Danio rerio LOC101885612 – Si:ch73-42p12.2

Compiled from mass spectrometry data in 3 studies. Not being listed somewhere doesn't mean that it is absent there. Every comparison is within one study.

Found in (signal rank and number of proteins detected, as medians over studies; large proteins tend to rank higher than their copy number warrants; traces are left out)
  liver  #1600 of 5200 (1 study)
  PAC2 cells  #2800 of 6400 (1 study)
  larval trunk  #3400 of 5700 (1 study)

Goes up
  zebrafish PAC2 embryonic cell line cultured cells; day 14 (stationary phase) vs day 8 (exponential phase): 1.7-fold (n=4)